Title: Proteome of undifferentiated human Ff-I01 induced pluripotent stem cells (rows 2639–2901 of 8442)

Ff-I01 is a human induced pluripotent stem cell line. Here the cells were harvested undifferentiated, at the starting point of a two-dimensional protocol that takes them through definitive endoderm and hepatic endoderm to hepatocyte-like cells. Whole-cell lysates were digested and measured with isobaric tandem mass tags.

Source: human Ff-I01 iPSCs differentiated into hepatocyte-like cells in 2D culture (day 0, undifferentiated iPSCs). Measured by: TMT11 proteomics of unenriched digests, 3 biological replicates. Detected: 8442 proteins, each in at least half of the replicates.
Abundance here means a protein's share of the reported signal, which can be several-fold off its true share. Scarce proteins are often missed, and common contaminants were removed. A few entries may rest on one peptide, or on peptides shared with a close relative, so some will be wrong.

Ras-related protein Rab-23 (RAB23): 55 ppm
Cadherin-2 (CDH2): 55 ppm
Peroxisomal acyl-coenzyme A oxidase 1 (ACOX1): 55 ppm
Solute carrier family 2, facilitated glucose transporter member 3 (SLC2A3): 55 ppm
CDKN2AIP N-terminal-like protein (CDKN2AIPNL): 55 ppm
NADH dehydrogenase [ubiquinone] 1 beta subcomplex subunit 5, mitochondrial (NDUFB5): 55 ppm
Arginine/serine-rich coiled-coil protein 2 (RSRC2): 55 ppm
Ran-binding protein 9 (RANBP9): 55 ppm
Calpain-2 catalytic subunit (CAPN2): 55 ppm
Exocyst complex component 6B (EXOC6B): 55 ppm
Low-density lipoprotein receptor-related protein 2 (LRP2): 55 ppm
BAG family molecular chaperone regulator 5 (BAG5): 55 ppm
Pre-mRNA-splicing factor ISY1 homolog (ISY1): 55 ppm
Vacuolar protein sorting-associated protein 16 homolog (VPS16): 54 ppm
Msx2-interacting protein (SPEN): 54 ppm
TP53-regulated inhibitor of apoptosis 1 (TRIAP1): 54 ppm
tRNA N6-adenosine threonylcarbamoyltransferase (OSGEP): 54 ppm
Telomere length regulation protein TEL2 homolog (TELO2): 54 ppm
GTPase NRas (NRAS): 54 ppm
Nucleolar complex protein 4 homolog (NOC4L): 54 ppm
Shootin-1 (SHTN1): 54 ppm
Ankyrin repeat and SAM domain-containing protein 1A (ANKS1A): 54 ppm
Ankyrin repeat and LEM domain-containing protein 2 (ANKLE2): 54 ppm
Thymidine kinase (TK1): 54 ppm
Phosphorylated adapter RNA export protein (PHAX): 54 ppm
U8 snoRNA-decapping enzyme (NUDT16): 54 ppm
Sodium bicarbonate cotransporter 3 (SLC4A7): 54 ppm
Beta-1-syntrophin (SNTB1): 54 ppm
Guanine nucleotide-binding protein G(s) subunit alpha isoforms short (GNAS): 54 ppm
Vacuolar protein sorting-associated protein 18 homolog (VPS18): 54 ppm
ER membrane protein complex subunit 8 (EMC8): 54 ppm
Helicase-like transcription factor (HLTF): 54 ppm
Protein CASP (CUX1): 53 ppm
Selenocysteine lyase (SCLY): 53 ppm
Peroxisomal membrane protein PEX14 (PEX14): 53 ppm
Septin-6 (SEPT6): 53 ppm
Lysosomal protective protein (CTSA): 53 ppm
Cytochrome c oxidase subunit 7C, mitochondrial (COX7C): 53 ppm
Proteasomal ubiquitin receptor ADRM1 (ADRM1): 53 ppm
Signal transducer and activator of transcription 5B (STAT5B): 53 ppm
Lariat debranching enzyme (DBR1): 53 ppm
N-terminal Xaa-Pro-Lys N-methyltransferase 1 (NTMT1): 53 ppm
NF-kappa-B-repressing factor (NKRF): 53 ppm
Glutathione S-transferase theta-1 (GSTT1): 53 ppm
Girdin (CCDC88A): 53 ppm
Reticulon-3 (RTN3): 53 ppm
Target of Myb1 membrane trafficking protein (TOM1): 53 ppm
Keratin, type II cytoskeletal 7 (KRT7): 53 ppm
Integrator complex subunit 9 (INTS9): 53 ppm
Protein GOLM2 (GOLM2): 53 ppm
Ribosomal protein S6 kinase alpha-3 (RPS6KA3): 53 ppm
Protein FAM118B (FAM118B): 53 ppm
Ubiquitin-fold modifier 1 (UFM1): 53 ppm
N-acetylglucosamine-6-sulfatase (GNS): 53 ppm
FAD-dependent oxidoreductase domain-containing protein 1 (FOXRED1): 53 ppm
[F-actin]-monooxygenase MICAL1 (MICAL1): 53 ppm
Methyltransferase-like protein 13 (METTL13): 52 ppm
Dystroglycan 1 (DAG1): 52 ppm
Palladin (PALLD): 52 ppm
Mitochondrial import inner membrane translocase subunit Tim8 A (TIMM8A): 52 ppm
ATP-dependent RNA helicase SUPV3L1, mitochondrial (SUPV3L1): 52 ppm
Mediator of RNA polymerase II transcription subunit 24 (MED24): 52 ppm
Protein LZIC (LZIC): 52 ppm
Golgi-associated PDZ and coiled-coil motif-containing protein (GOPC): 52 ppm
Mitogen-activated protein kinase 3 (MAPK3): 52 ppm
SLIT-ROBO Rho GTPase-activating protein 2 (SRGAP2): 52 ppm
NADH dehydrogenase [ubiquinone] 1 subunit C2 (NDUFC2): 52 ppm
Alpha-N-acetylgalactosaminidase (NAGA): 52 ppm
NADH dehydrogenase [ubiquinone] 1 beta subcomplex subunit 9 (NDUFB9): 52 ppm
Non-specific protein-tyrosine kinase (YES1): 52 ppm
DNA-directed RNA polymerase I subunit RPA49 (POLR1E): 52 ppm
Coilin (COIL): 52 ppm
Protein O-glucosyltransferase 2 (POGLUT2): 52 ppm
2-oxoadipate dehydrogenase complex component E1 (DHTKD1): 52 ppm
Serine/threonine-protein kinase PAK 4 (PAK4): 52 ppm
Probable arginine--tRNA ligase, mitochondrial (RARS2): 52 ppm
Cytosolic iron-sulfur assembly component 2B (CIAO2B): 52 ppm
Membrane-associated progesterone receptor component 2 (PGRMC2): 52 ppm
DNA repair protein XRCC4 (XRCC4): 52 ppm
Phosphoribosyltransferase domain-containing protein 1 (PRTFDC1): 52 ppm
Dual specificity protein phosphatase 23 (DUSP23): 52 ppm
RalBP1-associated Eps domain-containing protein 1 (REPS1): 52 ppm
CD59 glycoprotein (CD59): 52 ppm
Tetratricopeptide repeat protein 27 (TTC27): 52 ppm
Mortality factor 4-like protein 1 (MORF4L1): 51 ppm
Band 4.1-like protein 3 (EPB41L3): 51 ppm
Histone deacetylase 1 (HDAC1): 51 ppm
Survival motor neuron protein (SMN1): 51 ppm
Chromosome transmission fidelity protein 18 homolog (CHTF18): 51 ppm
TBC1 domain family member 4 (TBC1D4): 51 ppm
Villin-1 (VIL1): 51 ppm
Peroxiredoxin-like 2A (PRXL2A): 51 ppm
NAD-capped RNA hydrolase NUDT12 (NUDT12): 51 ppm
Ras-related protein Rab-8A (RAB8A): 51 ppm
Diphthine methyl ester synthase (DPH5): 51 ppm
DNA-directed RNA polymerase II subunit RPB7 (POLR2G): 51 ppm
DCN1-like protein 1 (DCUN1D1): 51 ppm
Hematological and neurological expressed 1 protein (HN1): 51 ppm
Sorting nexin-4 (SNX4): 51 ppm
Malectin (MLEC): 51 ppm
General transcription and DNA repair factor IIH helicase subunit XPD (ERCC2): 51 ppm
GSK3B-interacting protein (GSKIP): 51 ppm
Ataxin-7-like protein 3B (ATXN7L3B): 51 ppm
GDP-fucose protein O-fucosyltransferase 1 (POFUT1): 51 ppm
Holocytochrome c-type synthase (HCCS): 51 ppm
Aflatoxin B1 aldehyde reductase member 2 (AKR7A2): 50 ppm
Actin-related protein 10 (ACTR10): 50 ppm
Multifunctional methyltransferase subunit TRM112-like protein (TRMT112): 50 ppm
Large ribosomal subunit protein mL63 (MRPL57): 50 ppm
Ankyrin repeat and MYND domain-containing protein 2 (ANKMY2): 50 ppm
LIM and cysteine-rich domains protein 1 (LMCD1): 50 ppm
Protein FAM98A (FAM98A): 50 ppm
Protein LSM14 homolog B (LSM14B): 50 ppm
Pre-mRNA-splicing factor ATP-dependent RNA helicase PRP16 (DHX38): 50 ppm
Band 4.1-like protein 5 (EPB41L5): 50 ppm
SPARC (SPARC): 50 ppm
Pentatricopeptide repeat-containing protein 1, mitochondrial (ATP5J2-PTCD1): 50 ppm
Cofilin-2 (CFL2): 50 ppm
Microtubule-associated proteins 1A/1B light chain 3B (MAP1LC3B): 50 ppm
Regulator of nonsense transcripts 2 (UPF2): 50 ppm
Exosome complex component RRP41 (EXOSC4): 50 ppm
Protein argonaute-1 (AGO1): 50 ppm
Ubiquitin carboxyl-terminal hydrolase isozyme L3 (UCHL3): 50 ppm
DNA-directed RNA polymerases I, II, and III subunit RPABC5 (POLR2L): 50 ppm
AP-3 complex subunit sigma-1 (AP3S1): 50 ppm
Ras-related protein Rab-21 (RAB21): 50 ppm
Transducin beta-like protein 2 (TBL2): 50 ppm
Cytochrome c oxidase assembly factor 6 homolog (COA6): 50 ppm
RNA-binding motif, single-stranded-interacting protein 1 (RBMS1): 50 ppm
Signal peptidase complex subunit 2 (SPCS2): 50 ppm
Dolichol-phosphate mannosyltransferase subunit 1 (DPM1): 50 ppm
PDZ domain-containing protein GIPC1 (GIPC1): 50 ppm
CDGSH iron-sulfur domain-containing protein 2 (CISD2): 49 ppm
Threonylcarbamoyladenosine tRNA methylthiotransferase (CDKAL1): 49 ppm
Ribosomal protein uL30-like (RPL7L1): 49 ppm
Probable ATP-dependent RNA helicase DDX52 (DDX52): 49 ppm
La-related protein 4B (LARP4B): 49 ppm
Putative peptidyl-tRNA hydrolase PTRHD1 (PTRHD1): 49 ppm
Trafficking protein particle complex subunit 3 (TRAPPC3): 49 ppm
Signal peptidase complex catalytic subunit SEC11 (SEC11A): 49 ppm
Rho guanine nucleotide exchange factor 16 (ARHGEF16): 49 ppm
4'-phosphopantetheine phosphatase (PANK4): 49 ppm
Liprin-alpha-1 (PPFIA1): 49 ppm
Rho GTPase-activating protein 35 (ARHGAP35): 49 ppm
Atlastin-2 (ATL2): 49 ppm
Ganglioside-induced differentiation-associated protein 1 (GDAP1): 49 ppm
Thioredoxin-related transmembrane protein 1 (TMX1): 49 ppm
Charged multivesicular body protein 1a (CHMP1A): 49 ppm
HEAT repeat-containing protein 3 (HEATR3): 49 ppm
Exopolyphosphatase PRUNE1 (PRUNE1): 49 ppm
FAS-associated death domain protein (FADD): 49 ppm
Syntaxin-5 (STX5): 49 ppm
NADH dehydrogenase [ubiquinone] iron-sulfur protein 5 (NDUFS5): 49 ppm
La-related protein 4 (LARP4): 49 ppm
BPTF-associated chromatin complex component 1 (BACC1): 49 ppm
Probable glutathione peroxidase 8 (GPX8): 49 ppm
A-kinase anchor protein 17A (AKAP17A): 48 ppm
Phosphofurin acidic cluster sorting protein 1 (PACS1): 48 ppm
Mitofusin-1 (MFN1): 48 ppm
Ephrin type-B receptor 4 (EPHB4): 48 ppm
U4/U6.U5 small nuclear ribonucleoprotein 27 kDa protein (SNRNP27): 48 ppm
Ferritin (FTH1): 48 ppm
Basal cell adhesion molecule (BCAM): 48 ppm
ATP-dependent RNA helicase DDX3Y (DDX3Y): 48 ppm
Flavin reductase (NADPH) (BLVRB): 48 ppm
Proteasomal ATPase-associated factor 1 (PAAF1): 48 ppm
DIS3-like exonuclease 2 (DIS3L2): 48 ppm
E3 ubiquitin/ISG15 ligase TRIM25 (TRIM25): 48 ppm
Lipolysis-stimulated lipoprotein receptor (LSR): 48 ppm
Multiple inositol polyphosphate phosphatase 1 (MINPP1): 48 ppm
Protein S100-A13 (S100A13): 48 ppm
Signal recognition particle 19 kDa protein (SRP19): 48 ppm
Volume-regulated anion channel subunit LRRC8A (LRRC8A): 48 ppm
Oxysterol-binding protein-related protein 11 (OSBPL11): 48 ppm
U3 small nucleolar RNA-associated protein 25 homolog (UTP25): 48 ppm
NADH dehydrogenase [ubiquinone] 1 beta subcomplex subunit 11, mitochondrial (NDUFB11): 48 ppm
GTPase Era, mitochondrial (ERAL1): 48 ppm
Ribosomal protein eL42-like (RPL36AL): 48 ppm
RNA exonuclease 4 (REXO4): 48 ppm
Splicing factor YJU2 (YJU2): 48 ppm
Ras-related GTP-binding protein A (RRAGA): 48 ppm
Vacuolar protein sorting-associated protein 45 (VPS45): 48 ppm
Serine-protein kinase ATM (ATM): 48 ppm
Ubiquitin carboxyl-terminal hydrolase 8 (USP8): 48 ppm
Dynein light chain roadblock-type 1 (DYNLRB1): 48 ppm
Kinetochore protein Nuf2 (NUF2): 48 ppm
RRP15-like protein (RRP15): 48 ppm
Oxysterol-binding protein-related protein 1 (OSBPL1A): 48 ppm
Superkiller complex protein 2 (SKIC2): 48 ppm
Hydroxyacylglutathione hydrolase, mitochondrial (HAGH): 48 ppm
Nectin-2 (NECTIN2): 48 ppm
Mothers against decapentaplegic homolog 2 (SMAD2): 48 ppm
Actin-related protein 2/3 complex subunit 5-like protein (ARPC5L): 48 ppm
Unhealthy ribosome biogenesis protein 2 homolog (URB2): 48 ppm
Phosphatidylinositol 4-kinase alpha (PI4KA): 47 ppm
Ubiquitin-conjugating enzyme E2 D1 (UBE2D1): 47 ppm
Mediator of RNA polymerase II transcription subunit 23 (MED23): 47 ppm
Mediator of RNA polymerase II transcription subunit 14 (MED14): 47 ppm
U3 small nucleolar ribonucleoprotein protein IMP4 (IMP4): 47 ppm
28S rRNA (cytosine-C(5))-methyltransferase (NSUN5): 47 ppm
NADH dehydrogenase [ubiquinone] 1 alpha subcomplex subunit 3 (NDUFA3): 47 ppm
3'(2'),5'-bisphosphate nucleotidase 1 (BPNT1): 47 ppm
Interferon regulatory factor 3 (IRF3): 47 ppm
DNA/RNA-binding protein KIN17 (KIN): 47 ppm
Nucleobindin-2 (NUCB2): 47 ppm
Dihydropyrimidinase-related protein 5 (DPYSL5): 47 ppm
Sphingosine-1-phosphate lyase 1 (SGPL1): 47 ppm
Vacuolar protein-sorting-associated protein 25 (VPS25): 47 ppm
Palmitoyl-protein thioesterase ABHD10, mitochondrial (ABHD10): 47 ppm
Cytochrome c oxidase assembly factor 3 homolog, mitochondrial (COA3): 47 ppm
Gamma-aminobutyric acid receptor-associated protein-like 2 (GABARAPL2): 47 ppm
E3 ubiquitin-protein ligase NEDD4-like (NEDD4L): 47 ppm
E1A-binding protein p400 (EP400): 47 ppm
2-hydroxyacyl-CoA lyase 2 (ILVBL): 47 ppm
Protein transport protein Sec61 subunit alpha isoform 1 (SEC61A1): 47 ppm
GDH/6PGL endoplasmic bifunctional protein (H6PD): 47 ppm
Mitochondrial carrier homolog 1 (MTCH1): 47 ppm
Rab11 family-interacting protein 1 (RAB11FIP1): 47 ppm
Uridine-cytidine kinase 2 (UCK2): 47 ppm
TNF receptor-associated factor 2 (TRAF2): 47 ppm
Transcriptional repressor CTCF (CTCF): 47 ppm
Mitochondrial import inner membrane translocase subunit Tim8 B (TIMM8B): 47 ppm
Glucose-induced degradation protein 8 homolog (GID8): 47 ppm
Tumor protein D52 (TPD52): 47 ppm
Medium-chain acyl-CoA ligase ACSF2, mitochondrial (ACSF2): 47 ppm
Fibronectin (FN1): 47 ppm
Transmembrane emp24 domain-containing protein 4 (TMED4): 47 ppm
Ras-related protein Rab-3B (RAB3B): 47 ppm
Queuine tRNA-ribosyltransferase catalytic subunit 1 (QTRT1): 46 ppm
Glutamate--cysteine ligase regulatory subunit (GCLM): 46 ppm
Proteasome assembly chaperone 1 (PSMG1): 46 ppm
Kinetochore protein Spc25 (SPC25): 46 ppm
Sphingomyelin phosphodiesterase 4 (SMPD4): 46 ppm
Mannose-6-phosphate isomerase (MPI): 46 ppm
Extended synaptotagmin-2 (ESYT2): 46 ppm
Programmed cell death protein 6 (PDCD6): 46 ppm
Heat shock 70 kDa protein 13 (HSPA13): 46 ppm
Exosome complex component MTR3 (EXOSC6): 46 ppm
Zinc finger protein 281 (ZNF281): 46 ppm
Mitochondrial inner membrane m-AAA protease component paraplegin (SPG7): 46 ppm
Cell division cycle protein 23 homolog (CDC23): 46 ppm
Cytospin-A (SPECC1L): 46 ppm
TOX high mobility group box family member 4 (TOX4): 46 ppm
Unconventional myosin-Ie (MYO1E): 46 ppm
Twinfilin-1 (TWF1): 46 ppm
Serine/threonine-protein kinase SMG1 (SMG1): 46 ppm
Mitochondrial import receptor subunit TOM22 homolog (TOMM22): 46 ppm
Intraflagellar transport protein 25 homolog (HSPB11): 46 ppm
Ubiquilin-1 (UBQLN1): 46 ppm
Anaphase-promoting complex subunit 1 (ANAPC1): 46 ppm
Cytosolic Fe-S cluster assembly factor NUBP2 (NUBP2): 46 ppm
WD repeat-containing protein 26 (WDR26): 46 ppm
Cathepsin Z (CTSZ): 46 ppm
Deaminated glutathione amidase (NIT1): 46 ppm
Cathepsin B (CTSB): 46 ppm
Perilipin-2 (PLIN2): 46 ppm
Protein LTV1 homolog (LTV1): 46 ppm
NADH dehydrogenase [ubiquinone] 1 beta subcomplex subunit 6 (NDUFB6): 46 ppm
Negative elongation factor A (NELFA): 46 ppm
Putative ATP-dependent RNA helicase DHX57 (DHX57): 46 ppm
Zinc finger protein RFP (TRIM27): 45 ppm
Arginine and glutamate-rich protein 1 (ARGLU1): 45 ppm
Mediator of RNA polymerase II transcription subunit 17 (MED17): 45 ppm